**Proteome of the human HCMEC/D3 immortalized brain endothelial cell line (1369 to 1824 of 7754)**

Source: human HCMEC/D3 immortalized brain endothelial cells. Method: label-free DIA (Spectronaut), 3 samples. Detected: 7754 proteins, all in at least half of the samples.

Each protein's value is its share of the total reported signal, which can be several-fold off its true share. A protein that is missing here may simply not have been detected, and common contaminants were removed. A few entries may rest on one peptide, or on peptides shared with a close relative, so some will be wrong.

MSH2 (DNA mismatch repair protein Msh2)	110 ppm
CDK11B (Cyclin-dependent kinase 11B)	110 ppm
SORT1 (Sortilin)	110 ppm
MAGED2 (Melanoma-associated antigen D2)	110 ppm
SCAF4 (SR-related and CTD-associated factor 4)	110 ppm
NUP107 (Nuclear pore complex protein Nup107)	110 ppm
LUC7L3 (Luc7-like protein 3)	110 ppm
ATP5IF1 (ATPase inhibitor, mitochondrial)	110 ppm
HRH4 (Histamine H4 receptor)	110 ppm
RIMOC1 (RAB7A-interacting MON1-CCZ1 complex subunit 1)	110 ppm
XRN2 (5'-3' exoribonuclease 2)	110 ppm
EDC4 (Enhancer of mRNA-decapping protein 4)	110 ppm
BLVRA (Biliverdin reductase A)	110 ppm
ECI2 (Enoyl-CoA delta isomerase 2)	110 ppm
MYDGF (Myeloid-derived growth factor)	110 ppm
SDCBP (Syntenin-1)	110 ppm
DCTPP1 (dCTP pyrophosphatase 1)	110 ppm
NIT2 (Omega-amidase NIT2)	110 ppm
DR1 (Protein Dr1)	110 ppm
TYMS (Thymidylate synthase)	110 ppm
GAPVD1 (GTPase-activating protein and VPS9 domain-containing protein 1)	110 ppm
VTA1 (Vacuolar protein sorting-associated protein VTA1 homolog)	110 ppm
SAP18 (Histone deacetylase complex subunit SAP18)	110 ppm
NDUFA8 (NADH dehydrogenase [ubiquinone] 1 alpha subcomplex subunit 8)	110 ppm
GCLM (Glutamate--cysteine ligase regulatory subunit)	110 ppm
HIBADH (3-hydroxyisobutyrate dehydrogenase, mitochondrial)	110 ppm
PDLIM5 (PDZ and LIM domain protein 5)	110 ppm
CTSB (Cathepsin B)	110 ppm
RALB (Ras-related protein Ral-B)	110 ppm
TMCO1 (Calcium load-activated calcium channel)	110 ppm
INTS10 (Integrator complex subunit 10)	110 ppm
DRG1 (Developmentally-regulated GTP-binding protein 1)	110 ppm
UACA (Uveal autoantigen with coiled-coil domains and ankyrin repeats)	110 ppm
ACACA (Acetyl-CoA carboxylase 1)	110 ppm
UCK2 (Uridine-cytidine kinase 2)	110 ppm
DDX6 (Probable ATP-dependent RNA helicase DDX6)	110 ppm
NDUFA2 (NADH dehydrogenase [ubiquinone] 1 alpha subcomplex subunit 2)	110 ppm
PRRC2C (Protein PRRC2C)	110 ppm
DYNC1I2 (Cytoplasmic dynein 1 intermediate chain 2)	110 ppm
TP53 (Cellular tumor antigen p53)	110 ppm
SRP72 (Signal recognition particle subunit SRP72)	110 ppm
SORD (Sorbitol dehydrogenase)	110 ppm
XPNPEP1 (Xaa-Pro aminopeptidase 1)	110 ppm
NAIF1 (Nuclear apoptosis-inducing factor 1)	110 ppm
METAP1 (Methionine aminopeptidase 1)	110 ppm
EPHA2 (Ephrin type-A receptor 2)	110 ppm
DHX30 (ATP-dependent RNA helicase DHX30)	110 ppm
RFC5 (Replication factor C subunit 5)	110 ppm
PRMT5 (Protein arginine N-methyltransferase 5)	110 ppm
GPX8 (Probable glutathione peroxidase 8)	110 ppm
NCEH1 (Neutral cholesterol ester hydrolase 1)	110 ppm
POLR1A (DNA-directed RNA polymerase I subunit RPA1)	110 ppm
RAP1A (Ras-related protein Rap-1A)	110 ppm
PREP (Prolyl endopeptidase)	110 ppm
PKP2 (Plakophilin-2)	110 ppm
SUSD5 (Sushi domain-containing protein 5)	110 ppm
RAB8B (Ras-related protein Rab-8B)	110 ppm
ABRACL (Costars family protein ABRACL)	110 ppm
FAM98B (Protein FAM98B)	110 ppm
USP39 (Ubiquitin carboxyl-terminal hydrolase 39)	110 ppm
SEC13 (Protein SEC13 homolog)	110 ppm
KPNA1 (Importin subunit alpha-5)	110 ppm
KPNA6 (Importin subunit alpha-7)	110 ppm
GRSF1 (G-rich sequence factor 1)	110 ppm
FIS1 (Mitochondrial fission 1 protein)	110 ppm
ARL3 (ADP-ribosylation factor-like protein 3)	110 ppm
NAA15 (N-alpha-acetyltransferase 15, NatA auxiliary subunit)	110 ppm
HCLS1 (Hematopoietic lineage cell-specific protein)	110 ppm
PFN3 (Profilin-3)	110 ppm
SNRPB/SNRPN (Small nuclear ribonucleoprotein-associated proteins B and B')	110 ppm
WDR43 (WD repeat-containing protein 43)	110 ppm
GFUS (GDP-L-fucose synthase)	110 ppm
RRP1B (Ribosomal RNA processing protein 1 homolog B)	110 ppm
ABRAXAS2 (BRISC complex subunit Abraxas 2)	110 ppm
OAT (Ornithine aminotransferase, mitochondrial)	110 ppm
PPP1CC (Serine/threonine-protein phosphatase PP1-gamma catalytic subunit)	110 ppm
PTPN11 (Tyrosine-protein phosphatase non-receptor type 11)	110 ppm
CTNNB1 (Catenin beta-1)	110 ppm
GTF2F2 (General transcription factor IIF subunit 2)	110 ppm
HUWE1 (E3 ubiquitin-protein ligase HUWE1)	110 ppm
RAVER1 (Ribonucleoprotein PTB-binding 1)	110 ppm
DHX16 (Pre-mRNA-splicing factor ATP-dependent RNA helicase DHX16)	110 ppm
NFYB (Nuclear transcription factor Y subunit beta)	110 ppm
TOMM70 (Mitochondrial import receptor subunit TOM70)	110 ppm
PDXDC1 (Pyridoxal-dependent decarboxylase domain-containing protein 1)	110 ppm
PDCD4 (Programmed cell death protein 4)	110 ppm
RAC2 (Ras-related C3 botulinum toxin substrate 2)	110 ppm
PSMD11 (26S proteasome non-ATPase regulatory subunit 11)	110 ppm
ZRANB2 (Zinc finger Ran-binding domain-containing protein 2)	110 ppm
PPP1R18 (Phostensin)	110 ppm
PAIP1 (Polyadenylate-binding protein-interacting protein 1)	110 ppm
MVD (Diphosphomevalonate decarboxylase)	110 ppm
SRSF10 (Serine/arginine-rich splicing factor 10)	110 ppm
SCARB1 (Scavenger receptor class B member 1)	110 ppm
TXNDC12 (Thioredoxin domain-containing protein 12)	110 ppm
SRSF5 (Serine/arginine-rich splicing factor 5)	100 ppm
TMED5 (Transmembrane emp24 domain-containing protein 5)	100 ppm
ATP6V1A (V-type proton ATPase catalytic subunit A)	100 ppm
ABHD14B (Putative protein-lysine deacylase ABHD14B)	100 ppm
CORO7 (Coronin-7)	100 ppm
CORO1B (Coronin-1B)	100 ppm
POLDIP3 (Polymerase delta-interacting protein 3)	100 ppm
NAXE (NAD(P)H-hydrate epimerase)	100 ppm
NDUFAB1 (Acyl carrier protein, mitochondrial)	100 ppm
ECPAS (Proteasome adapter and scaffold protein ECM29)	100 ppm
KIF20B (Kinesin-like protein KIF20B)	100 ppm
PPA2 (Inorganic pyrophosphatase 2, mitochondrial)	100 ppm
PRKAR2A (cAMP-dependent protein kinase type II-alpha regulatory subunit)	100 ppm
TUBG2 (Tubulin gamma-2 chain)	100 ppm
GNAQ (Guanine nucleotide-binding protein G(q) subunit alpha)	100 ppm
SMTN (Smoothelin)	100 ppm
ENOPH1 (Enolase-phosphatase E1)	100 ppm
EMP3 (Epithelial membrane protein 3)	100 ppm
GNS (N-acetylglucosamine-6-sulfatase)	100 ppm
STK24 (Serine/threonine-protein kinase 24)	100 ppm
IARS2 (Isoleucine--tRNA ligase, mitochondrial)	100 ppm
RAB23 (Ras-related protein Rab-23)	100 ppm
PPP1R12A (Protein phosphatase 1 regulatory subunit 12A)	100 ppm
NUP50 (Nuclear pore complex protein Nup50)	100 ppm
KIF11 (Kinesin-like protein KIF11)	100 ppm
BRK1 (Protein BRICK1)	100 ppm
NDUFS2 (NADH dehydrogenase [ubiquinone] iron-sulfur protein 2, mitochondrial)	100 ppm
LPP (Lipoma-preferred partner)	100 ppm
CARHSP1 (Calcium-regulated heat-stable protein 1)	100 ppm
PRPS2 (Ribose-phosphate pyrophosphokinase 2)	100 ppm
UBTF (Nucleolar transcription factor 1)	100 ppm
IMPA1 (Inositol monophosphatase 1)	100 ppm
UQCRQ (Cytochrome b-c1 complex subunit 8)	100 ppm
COX7C (Cytochrome c oxidase subunit 7C, mitochondrial)	100 ppm
PUS7 (Pseudouridylate synthase 7 homolog)	100 ppm
TSFM (Elongation factor Ts, mitochondrial)	100 ppm
TPP2 (Tripeptidyl-peptidase 2)	100 ppm
RBM15 (RNA-binding protein 15)	100 ppm
TMEM245 (Transmembrane protein 245)	100 ppm
TGFB1I1 (Transforming growth factor beta-1-induced transcript 1 protein)	100 ppm
SPTLC1 (Serine palmitoyltransferase 1)	100 ppm
PDCD10 (Programmed cell death protein 10)	100 ppm
LIMS1 (LIM and senescent cell antigen-like-containing domain protein 1)	100 ppm
PECAM1 (Platelet endothelial cell adhesion molecule)	100 ppm
EMC2 (ER membrane protein complex subunit 2)	100 ppm
TMEM214 (Transmembrane protein 214)	100 ppm
PRPF3 (U4/U6 small nuclear ribonucleoprotein Prp3)	100 ppm
EMC7 (Endoplasmic reticulum membrane protein complex subunit 7)	100 ppm
NDUFB11 (NADH dehydrogenase [ubiquinone] 1 beta subcomplex subunit 11, mitochondrial)	100 ppm
CHERP (Calcium homeostasis endoplasmic reticulum protein)	100 ppm
H3C1 (Histone H3.1)	100 ppm
GALNT7 (N-acetylgalactosaminyltransferase 7)	100 ppm
CLTB (Clathrin light chain B)	100 ppm
ACADM (Medium-chain specific acyl-CoA dehydrogenase, mitochondrial)	100 ppm
UBA2 (SUMO-activating enzyme subunit 2)	100 ppm
URB2 (Unhealthy ribosome biogenesis protein 2 homolog)	100 ppm
MANF (Mesencephalic astrocyte-derived neurotrophic factor)	100 ppm
PPP2R1B (Serine/threonine-protein phosphatase 2A 65 kDa regulatory subunit A beta isoform)	100 ppm
DLD (Dihydrolipoyl dehydrogenase, mitochondrial)	100 ppm
KIF23 (Kinesin-like protein KIF23)	100 ppm
DPM3 (Dolichol-phosphate mannosyltransferase subunit 3)	100 ppm
DENND4C (DENN domain-containing protein 4C)	100 ppm
PCNP (PEST proteolytic signal-containing nuclear protein)	100 ppm
EBNA1BP2 (Probable rRNA-processing protein EBP2)	100 ppm
ADK (Adenosine kinase)	100 ppm
NUP98 (Nuclear pore complex protein Nup98-Nup96)	100 ppm
EXOSC8 (Exosome complex component RRP43)	100 ppm
NCSTN (Nicastrin)	100 ppm
USP10 (Ubiquitin carboxyl-terminal hydrolase 10)	100 ppm
WBP11 (WW domain-binding protein 11)	100 ppm
GNL1 (Guanine nucleotide-binding protein-like 1)	100 ppm
ADA2 (Adenosine deaminase 2)	100 ppm
GNAI3 (Guanine nucleotide-binding protein G(i) subunit alpha-3)	100 ppm
CSNK2A2 (Casein kinase II subunit alpha')	99 ppm
DLAT (Dihydrolipoyllysine-residue acetyltransferase component of pyruvate dehydrogenase complex, mitochondrial)	99 ppm
SPCS1 (Signal peptidase complex subunit 1)	99 ppm
LANCL1 (Glutathione S-transferase LANCL1)	99 ppm
MRPL32 (Large ribosomal subunit protein bL32m)	99 ppm
NUP155 (Nuclear pore complex protein Nup155)	99 ppm
TMEM97 (Sigma intracellular receptor 2)	99 ppm
MRPS27 (Small ribosomal subunit protein mS27)	99 ppm
GNB4 (Guanine nucleotide-binding protein subunit beta-4)	99 ppm
MCFD2 (Multiple coagulation factor deficiency protein 2)	99 ppm
FABP4 (Fatty acid-binding protein, adipocyte)	99 ppm
CDK1 (Cyclin-dependent kinase 1)	98 ppm
POLR2B (DNA-directed RNA polymerase II subunit RPB2)	98 ppm
FAM50A (Protein FAM50A)	98 ppm
RPS29 (Small ribosomal subunit protein uS14)	98 ppm
EPS15L1 (Epidermal growth factor receptor substrate 15-like 1)	98 ppm
FAM3C (Protein FAM3C)	98 ppm
CPSF7 (Cleavage and polyadenylation specificity factor subunit 7)	98 ppm
TRIP13 (Pachytene checkpoint protein 2 homolog)	98 ppm
OAS3 (2'-5'-oligoadenylate synthase 3)	98 ppm
KMT2C (Histone-lysine N-methyltransferase 2C)	98 ppm
SNRPB2 (U2 small nuclear ribonucleoprotein B'')	98 ppm
ACAD9 (Complex I assembly factor ACAD9, mitochondrial)	98 ppm
SMARCE1 (SWI/SNF-related matrix-associated actin-dependent regulator of chromatin subfamily E member 1)	98 ppm
CCDC47 (PAT complex subunit CCDC47)	98 ppm
STAU1 (Double-stranded RNA-binding protein Staufen homolog 1)	98 ppm
DNAJC7 (DnaJ homolog subfamily C member 7)	98 ppm
P4HA1 (Prolyl 4-hydroxylase subunit alpha-1)	98 ppm
TBCE (Tubulin-specific chaperone E)	97 ppm
PSMD9 (26S proteasome non-ATPase regulatory subunit 9)	97 ppm
NENF (Neudesin)	97 ppm
RBMS2 (RNA-binding motif, single-stranded-interacting protein 2)	97 ppm
ENSA (Alpha-endosulfine)	97 ppm
MRPL58 (Large ribosomal subunit protein mL62)	97 ppm
TSPO (Translocator protein)	97 ppm
GFPT1 (Glutamine--fructose-6-phosphate aminotransferase [isomerizing] 1)	97 ppm
NHERF2 (Na(+)/H(+) exchange regulatory cofactor NHE-RF2)	97 ppm
HCFC1 (Host cell factor 1)	97 ppm
GLS (Glutaminase kidney isoform, mitochondrial)	97 ppm
UAP1 (UDP-N-acetylhexosamine pyrophosphorylase)	97 ppm
AKR1A1 (Aldo-keto reductase family 1 member A1)	97 ppm
RHOC (Rho-related GTP-binding protein RhoC)	97 ppm
ATXN10 (Ataxin-10)	97 ppm
ROCK1 (Rho-associated protein kinase 1)	97 ppm
NHP2 (H/ACA ribonucleoprotein complex subunit 2)	97 ppm
PIN4 (Peptidyl-prolyl cis-trans isomerase NIMA-interacting 4)	96 ppm
SF3A3 (Splicing factor 3A subunit 3)	96 ppm
MRPS23 (Small ribosomal subunit protein mS23)	96 ppm
SPAG9 (C-Jun-amino-terminal kinase-interacting protein 4)	96 ppm
DCTN1 (Dynactin subunit 1)	96 ppm
C11orf68 (UPF0696 protein C11orf68)	96 ppm
MT-ATP8 (ATP synthase F(0) complex subunit 8)	96 ppm
RNPEP (Aminopeptidase B)	96 ppm
MTAP (S-methyl-5'-thioadenosine phosphorylase)	96 ppm
NDUFA12 (NADH dehydrogenase [ubiquinone] 1 alpha subcomplex subunit 12)	96 ppm
APEH (Acylamino-acid-releasing enzyme)	95 ppm
BAX (Apoptosis regulator BAX)	95 ppm
SDHA (Succinate dehydrogenase [ubiquinone] flavoprotein subunit, mitochondrial)	95 ppm
TM9SF2 (Transmembrane 9 superfamily member 2)	95 ppm
MYH11 (Myosin-11)	95 ppm
MEMO1 (Protein MEMO1)	95 ppm
CD274 (Programmed cell death 1 ligand 1)	95 ppm
NIPSNAP3A (Protein NipSnap homolog 3A)	95 ppm
MOB1B/MOB1A (MOB kinase activator 1B)	95 ppm
TAF15 (TATA-binding protein-associated factor 2N)	95 ppm
GFM1 (Elongation factor G, mitochondrial)	95 ppm
MAPK3 (Mitogen-activated protein kinase 3)	95 ppm
MAP2K3 (Dual specificity mitogen-activated protein kinase kinase 3)	95 ppm
COASY (Bifunctional coenzyme A synthase)	95 ppm
CHP1 (Calcineurin B homologous protein 1)	95 ppm
PSMB3 (Proteasome subunit beta type-3)	95 ppm
GMFB (Glia maturation factor beta)	95 ppm
INPP1 (Inositol polyphosphate 1-phosphatase)	95 ppm
NOMO1 (BOS complex subunit NOMO1)	95 ppm
PSMD12 (26S proteasome non-ATPase regulatory subunit 12)	95 ppm
SRP19 (Signal recognition particle 19 kDa protein)	95 ppm
NIFK (MKI67 FHA domain-interacting nucleolar phosphoprotein)	95 ppm
CAMK2D (Calcium/calmodulin-dependent protein kinase type II subunit delta)	95 ppm
PKLR (Pyruvate kinase PKLR)	95 ppm
ANLN (Anillin)	94 ppm
NCKAP1 (Nck-associated protein 1)	94 ppm
NDUFV1 (NADH dehydrogenase [ubiquinone] flavoprotein 1, mitochondrial)	94 ppm
NAT10 (RNA cytidine acetyltransferase)	94 ppm
BCAT1 (Branched-chain-amino-acid aminotransferase, cytosolic)	94 ppm
RAPH1 (Ras-associated and pleckstrin homology domains-containing protein 1)	94 ppm
SLAIN2 (SLAIN motif-containing protein 2)	94 ppm
CPSF6 (Cleavage and polyadenylation specificity factor subunit 6)	94 ppm
ZC3H18 (Zinc finger CCCH domain-containing protein 18)	94 ppm
PKN2 (Serine/threonine-protein kinase N2)	94 ppm
TKTL1 (Transketolase-like protein 1)	94 ppm
TRIP10 (Cdc42-interacting protein 4)	94 ppm
NUP37 (Nucleoporin Nup37)	94 ppm
UNC45A (Protein unc-45 homolog A)	94 ppm
NDUFA13 (NADH dehydrogenase [ubiquinone] 1 alpha subcomplex subunit 13)	94 ppm
TPP1 (Tripeptidyl-peptidase 1)	94 ppm
MRPL37 (Large ribosomal subunit protein mL37)	93 ppm
VAMP2 (Vesicle-associated membrane protein 2)	93 ppm
SMNDC1 (Survival of motor neuron-related-splicing factor 30)	93 ppm
GTF2I (General transcription factor II-I)	93 ppm
DTD1 (D-aminoacyl-tRNA deacylase 1)	93 ppm
PMPCB (Mitochondrial-processing peptidase subunit beta)	93 ppm
DMD (Dystrophin)	93 ppm
GOT1 (Aspartate aminotransferase, cytoplasmic)	93 ppm
SUMO1 (Small ubiquitin-related modifier 1)	93 ppm
NCAPH (Condensin complex subunit 2)	93 ppm
RHEB (GTP-binding protein Rheb)	93 ppm
MELK (Maternal embryonic leucine zipper kinase)	93 ppm
RNF213 (E3 ubiquitin-protein ligase RNF213)	93 ppm
PDCL3 (Phosducin-like protein 3)	93 ppm
SNW1 (SNW domain-containing protein 1)	93 ppm
CDKN2AIPNL (CDKN2AIP N-terminal-like protein)	93 ppm
TOMM22 (Mitochondrial import receptor subunit TOM22 homolog)	93 ppm
ALDH3A2 (Aldehyde dehydrogenase family 3 member A2)	93 ppm
FLOT2 (Flotillin-2)	93 ppm
ECE1 (Endothelin-converting enzyme 1)	92 ppm
CYCS (Cytochrome c)	92 ppm
NPM3 (Nucleoplasmin-3)	92 ppm
SF1 (Splicing factor 1)	92 ppm
CYFIP1 (Cytoplasmic FMR1-interacting protein 1)	92 ppm
VBP1 (Prefoldin subunit 3)	92 ppm
LONP1 (Lon protease homolog, mitochondrial)	92 ppm
STAM (Signal transducing adapter molecule 1)	92 ppm
TSR1 (Pre-rRNA-processing protein TSR1 homolog)	92 ppm
ANKHD1 (Ankyrin repeat and KH domain-containing protein 1)	92 ppm
RPL37A (Large ribosomal subunit protein eL43)	92 ppm
DDX46 (Probable ATP-dependent RNA helicase DDX46)	92 ppm
RRP9 (U3 small nucleolar RNA-interacting protein 2)	92 ppm
CNBP (CCHC-type zinc finger nucleic acid binding protein)	92 ppm
MAP2K2 (Dual specificity mitogen-activated protein kinase kinase 2)	92 ppm
QNG1 (Queuosine 5'-phosphate N-glycosylase/hydrolase)	92 ppm
ARAF (Serine/threonine-protein kinase A-Raf)	91 ppm
COA6 (Cytochrome c oxidase assembly factor 6 homolog)	91 ppm
SNX12 (Sorting nexin-12)	91 ppm
MRPL24 (Large ribosomal subunit protein uL24m)	91 ppm
SP140L (Nuclear body protein SP140-like protein)	91 ppm
ETFA (Electron transfer flavoprotein subunit alpha, mitochondrial)	91 ppm
NUDCD2 (NudC domain-containing protein 2)	91 ppm
PFDN1 (Prefoldin subunit 1)	91 ppm
BZW2 (eIF5-mimic protein 1)	91 ppm
SH3GLB1 (Endophilin-B1)	91 ppm
SNRPD1 (Small nuclear ribonucleoprotein Sm D1)	91 ppm
GSAP (Gamma-secretase-activating protein)	91 ppm
IGBP1 (Immunoglobulin-binding protein 1)	91 ppm
ATP6V1B2 (V-type proton ATPase subunit B, brain isoform)	91 ppm
ZC3H15 (Zinc finger CCCH domain-containing protein 15)	91 ppm
FAM120A (Constitutive coactivator of PPAR-gamma-like protein 1)	91 ppm
PNN (Pinin)	91 ppm
CPNE1 (Copine-1)	91 ppm
SAE1 (SUMO-activating enzyme subunit 1)	90 ppm
AGTRAP (Type-1 angiotensin II receptor-associated protein)	90 ppm
NPLOC4 (Nuclear protein localization protein 4 homolog)	90 ppm
AGK (Acylglycerol kinase, mitochondrial)	90 ppm
RRP1 (Ribosomal RNA processing protein 1 homolog A)	90 ppm
SCAMP3 (Secretory carrier-associated membrane protein 3)	90 ppm
CPT1A (Carnitine O-palmitoyltransferase 1, liver isoform)	90 ppm
TCERG1 (Transcription elongation regulator 1)	90 ppm
DNMT1 (DNA (cytosine-5)-methyltransferase 1)	90 ppm
AGFG1 (Arf-GAP domain and FG repeat-containing protein 1)	90 ppm
SUCLA2 (Succinate--CoA ligase [ADP-forming] subunit beta, mitochondrial)	90 ppm
PHF5A (PHD finger-like domain-containing protein 5A)	90 ppm
SULT1A1 (Sulfotransferase 1A1)	90 ppm
ZNF185 (Zinc finger protein 185)	90 ppm
FXR2 (RNA-binding protein FXR2)	90 ppm
CBX5 (Chromobox protein homolog 5)	90 ppm
PWP1 (Periodic tryptophan protein 1 homolog)	90 ppm
PGP (Glycerol-3-phosphate phosphatase)	90 ppm
ACAA2 (3-ketoacyl-CoA thiolase, mitochondrial)	90 ppm
MYCBP (c-Myc-binding protein)	89 ppm
LETM1 (Mitochondrial proton/calcium exchanger protein)	89 ppm
ARFGAP1 (ADP-ribosylation factor GTPase-activating protein 1)	89 ppm
TM9SF3 (Transmembrane 9 superfamily member 3)	89 ppm
PBDC1 (Protein PBDC1)	89 ppm
TYMP (Thymidine phosphorylase)	89 ppm
RDH11 (Retinol dehydrogenase 11)	89 ppm
PITPNB (Phosphatidylinositol transfer protein beta isoform)	89 ppm
GTF3C2 (General transcription factor 3C polypeptide 2)	89 ppm
NUDT1 (Oxidized purine nucleoside triphosphate hydrolase)	89 ppm
DDX27 (Probable ATP-dependent RNA helicase DDX27)	89 ppm
SEC24D (Protein transport protein Sec24D)	89 ppm
TWF2 (Twinfilin-2)	89 ppm
GNE (Bifunctional UDP-N-acetylglucosamine 2-epimerase/N-acetylmannosamine kinase)	89 ppm
EMC4 (ER membrane protein complex subunit 4)	89 ppm
SGTB (Small glutamine-rich tetratricopeptide repeat-containing protein beta)	89 ppm
UTP3 (Something about silencing protein 10)	88 ppm
SLK (STE20-like serine/threonine-protein kinase)	88 ppm
SNX17 (Sorting nexin-17)	88 ppm
CPSF2 (Cleavage and polyadenylation specificity factor subunit 2)	88 ppm
COPS6 (COP9 signalosome complex subunit 6)	88 ppm
DYNC1LI2 (Cytoplasmic dynein 1 light intermediate chain 2)	88 ppm
SART3 (Spliceosome associated factor 3, U4/U6 recycling protein)	88 ppm
MTA3 (Metastasis-associated protein MTA3)	88 ppm
LYAR (Cell growth-regulating nucleolar protein)	88 ppm
NAE1 (NEDD8-activating enzyme E1 regulatory subunit)	88 ppm
ATG4B (Cysteine protease ATG4B)	88 ppm
AK6 (Adenylate kinase isoenzyme 6)	88 ppm
TBL3 (Transducin beta-like protein 3)	88 ppm
CAPN1 (Calpain-1 catalytic subunit)	88 ppm
HACD3 (Very-long-chain (3R)-3-hydroxyacyl-CoA dehydratase 3)	88 ppm
GOSR2 (Golgi SNAP receptor complex member 2)	88 ppm
ABCF2 (ATP-binding cassette sub-family F member 2)	87 ppm
NCBP2 (Nuclear cap-binding protein subunit 2)	87 ppm
M6PR (Cation-dependent mannose-6-phosphate receptor)	87 ppm
NCAPG (Condensin complex subunit 3)	87 ppm
TNS3 (Tensin-3)	87 ppm
PFKL (ATP-dependent 6-phosphofructokinase, liver type)	87 ppm
RAB21 (Ras-related protein Rab-21)	87 ppm
LAMTOR1 (Ragulator complex protein LAMTOR1)	87 ppm
STRN (Striatin)	87 ppm
UBE2R2 (Ubiquitin-conjugating enzyme E2 R2)	87 ppm
DNAJC3 (DnaJ homolog subfamily C member 3)	87 ppm
AP3D1 (AP-3 complex subunit delta-1)	87 ppm
ARL6IP1 (ADP-ribosylation factor-like protein 6-interacting protein 1)	87 ppm
NT5C2 (Cytosolic purine 5'-nucleotidase)	87 ppm
AXL (Tyrosine-protein kinase receptor UFO)	87 ppm
ADISSP (Adipose-secreted signaling protein)	86 ppm
POLE3 (DNA polymerase epsilon subunit 3)	86 ppm
SLC35B2 (Adenosine 3'-phospho 5'-phosphosulfate transporter 1)	86 ppm
GKAP1 (G kinase-anchoring protein 1)	86 ppm
NUP133 (Nuclear pore complex protein Nup133)	86 ppm
DDX47 (Probable ATP-dependent RNA helicase DDX47)	86 ppm
PDLIM4 (PDZ and LIM domain protein 4)	86 ppm
IWS1 (Protein IWS1 homolog)	86 ppm
PNPT1 (Polyribonucleotide nucleotidyltransferase 1, mitochondrial)	86 ppm
UFL1 (E3 UFM1-protein ligase 1)	86 ppm
TTLL12 (Tubulin--tyrosine ligase-like protein 12)	85 ppm
LZIC (Protein LZIC)	85 ppm
NDUFB8 (NADH dehydrogenase [ubiquinone] 1 beta subcomplex subunit 8, mitochondrial)	85 ppm
IKBIP (Inhibitor of nuclear factor kappa-B kinase-interacting protein)	85 ppm
MOB4 (MOB-like protein phocein)	85 ppm
SH3BP4 (SH3 domain-binding protein 4)	85 ppm
RBMS1 (RNA-binding motif, single-stranded-interacting protein 1)	85 ppm
SERPINE1 (Plasminogen activator inhibitor 1)	85 ppm
GLB1 (Beta-galactosidase)	85 ppm
TIAL1 (Nucleolysin TIAR)	85 ppm
RAP2C (Ras-related protein Rap-2c)	85 ppm
PCYT1A (Choline-phosphate cytidylyltransferase A)	84 ppm
MRPL23 (Large ribosomal subunit protein uL23m)	84 ppm
PPID (Peptidyl-prolyl cis-trans isomerase D)	84 ppm
HBS1L (HBS1-like protein)	84 ppm
EIF4EBP1 (Eukaryotic translation initiation factor 4E-binding protein 1)	84 ppm
DDX19A (ATP-dependent RNA helicase DDX19A)	84 ppm
LTBP1 (Latent-transforming growth factor beta-binding protein 1)	84 ppm
NUP35 (Nucleoporin NUP35)	84 ppm
SPCS2 (Signal peptidase complex subunit 2)	84 ppm
RAE1 (mRNA export factor RAE1)	84 ppm
SRPRA (Signal recognition particle receptor subunit alpha)	84 ppm
CZIB (CXXC motif containing zinc binding protein)	84 ppm
MRPL14 (Large ribosomal subunit protein uL14m)	84 ppm
POLR2C (DNA-directed RNA polymerase II subunit RPB3)	84 ppm
ERLIN1 (Erlin-1)	84 ppm
SYNM (Synemin)	84 ppm
SNCG (Gamma-synuclein)	83 ppm
RANBP2 (E3 SUMO-protein ligase RanBP2)	83 ppm
RACGAP1 (Rac GTPase-activating protein 1)	83 ppm
LYPLA1 (Acyl-protein thioesterase 1)	83 ppm
RAPGEF2 (Rap guanine nucleotide exchange factor 2)	83 ppm
YLPM1 (YLP motif-containing protein 1)	83 ppm
YES1 (Tyrosine-protein kinase Yes)	83 ppm
LARP7 (La-related protein 7)	83 ppm
POLR2J (DNA-directed RNA polymerase II subunit RPB11-a)	83 ppm
ARHGEF1 (Rho guanine nucleotide exchange factor 1)	83 ppm
TBC1D10B (TBC1 domain family member 10B)	83 ppm
SP100 (Nuclear autoantigen Sp-100)	83 ppm
PLXNB2 (Plexin-B2)	83 ppm
SMARCC2 (SWI/SNF complex subunit SMARCC2)	83 ppm
KGD4 (Alpha-ketoglutarate dehydrogenase component 4)	83 ppm
ICAM1 (Intercellular adhesion molecule 1)	83 ppm
XPO5 (Exportin-5)	83 ppm
GIPC1 (PDZ domain-containing protein GIPC1)	82 ppm
ZPR1 (Zinc finger protein ZPR1)	82 ppm
CCAR1 (Cell division cycle and apoptosis regulator protein 1)	82 ppm
GSPT1 (Eukaryotic peptide chain release factor GTP-binding subunit ERF3A)	82 ppm
NUP214 (Nuclear pore complex protein Nup214)	82 ppm
EEF1A2 (Elongation factor 1-alpha 2)	82 ppm
TMT1A (Thiol S-methyltransferase TMT1A)	82 ppm
GTF2A1 (Transcription initiation factor IIA subunit 1)	82 ppm
PXN (Paxillin)	82 ppm
AFG3L2 (Mitochondrial inner membrane m-AAA protease component AFG3L2)	82 ppm
RAD50 (DNA repair protein RAD50)	82 ppm
NOSIP (Nitric oxide synthase-interacting protein)	82 ppm
TJP1 (Tight junction protein 1)	82 ppm
PPM1F (Protein phosphatase 1F)	82 ppm
GGCT (Gamma-glutamylcyclotransferase)	82 ppm
NIPSNAP1 (Protein NipSnap homolog 1)	82 ppm
ABCB11 (Bile salt export pump)	82 ppm
HAT1 (Histone acetyltransferase type B catalytic subunit)	81 ppm
CREB1 (Cyclic AMP-responsive element-binding protein 1)	81 ppm
YTHDF2 (YTH domain-containing family protein 2)	81 ppm